== Lipopolysaccharide versus no stimulus: NET-associated proteins from mouse bone marrow neutrophils ==

Mouse bone marrow neutrophils were treated for 3 hours with lipopolysaccharide (LPS), a cell-wall component of Gram-negative bacteria that activates TLR4 and NF-κB signalling, or left unstimulated. Material released from the cells was collected as neutrophil extracellular traps by DNase I digestion, removal of intact cells and acetone precipitation. Because this preparation also carries cytoplasmic proteins, changes can reflect the cells' overall response as well as NET composition.

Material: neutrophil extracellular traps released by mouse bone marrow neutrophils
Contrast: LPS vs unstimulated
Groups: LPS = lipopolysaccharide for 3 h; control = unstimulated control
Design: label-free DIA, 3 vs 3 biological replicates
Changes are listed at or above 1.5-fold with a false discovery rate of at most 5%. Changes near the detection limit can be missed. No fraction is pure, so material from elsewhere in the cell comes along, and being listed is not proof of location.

Of 4604 proteins tested, 20 were higher and none lower in “LPS” than in “control”.

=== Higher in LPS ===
Interleukin-1 beta (Il1b); 6.5-fold, 3/3 agree
NF-kappa-B inhibitor zeta (Nfkbiz); 4-fold, 3/3 agree
Tumor necrosis factor receptor superfamily member 1B (Tnfrsf1b); 2.5-fold, 3/3 agree
Intercellular adhesion molecule 1 (Icam1); 2.2-fold, 3/3 agree
Monocyte differentiation antigen CD14 (Cd14); 2.2-fold, 3/3 agree
Tumor necrosis factor alpha-induced protein 3 (Tnfaip3); 2.1-fold, 3/3 agree
Transcription factor JunB (Junb); 2-fold, 3/3 agree
Thrombospondin-1 (Thbs1); 2-fold, 3/3 agree
ICOS ligand (Icoslg); 2-fold, 3/3 agree
Sequestosome-1 (Sqstm1); 1.8-fold, 3/3 agree
Interleukin-1 receptor antagonist protein (Il1rn); 1.7-fold, 3/3 agree
Lipopolysaccharide-binding protein (Lbp); 1.6-fold, 3/3 agree
L-selectin (Sell); 1.6-fold, 3/3 agree
Resistin-like gamma (Retnlg); 1.6-fold, 3/3 agree
Amyloid-beta precursor protein (App); 1.6-fold, 3/3 agree
Chitotriosidase-1 (Chit1); 1.6-fold, 3/3 agree
Matrix metalloproteinase-9 (Mmp9); 1.5-fold, 3/3 agree
Serine protease inhibitor A3K (Serpina3k); 1.5-fold, 3/3 agree
Cathepsin S (Ctss); 1.5-fold, 3/3 agree
Properdin (Cfp); 1.5-fold, 3/3 agree

The proteins that rise are mostly NF-κB targets and inflammatory mediators: interleukin-1β rises most, followed by NF-κB inhibitor zeta, TNF receptor 2, ICAM-1, A20 (Tnfaip3) and the IL-1 receptor antagonist. The LPS co-receptor CD14 and LPS-binding protein also increase. No protein fell significantly.